== LOC123149003 (T-complex protein 1 subunit alpha) in Triticum aestivum ==

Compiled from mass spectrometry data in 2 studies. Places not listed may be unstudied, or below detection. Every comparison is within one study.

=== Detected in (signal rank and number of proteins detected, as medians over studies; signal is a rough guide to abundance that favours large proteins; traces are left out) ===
* root: no. 440 of 6100 (1 study)
* endosperm transfer cells: no. 240 of 900 (1 study)
* sub-aleurone: no. 300 of 710 (1 study)
* aleurone: no. 350 of 810 (1 study)
* starchy endosperm: no. 570 of 830 (1 study)